Title: Uncharacterized protein (vtga2.L), Xenopus laevis

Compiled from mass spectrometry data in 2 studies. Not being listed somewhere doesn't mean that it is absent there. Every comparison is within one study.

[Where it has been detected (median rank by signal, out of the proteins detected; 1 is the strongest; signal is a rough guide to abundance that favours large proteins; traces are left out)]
D11 blastomere | rank 2 of 430 (1 study)
blastomeres | rank 1 of 100 (1 study)

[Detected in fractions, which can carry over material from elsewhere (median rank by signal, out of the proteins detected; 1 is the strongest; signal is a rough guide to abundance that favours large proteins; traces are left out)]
D11 blastomere, aspirated subcellular portion | rank 2 of 1200 (1 study)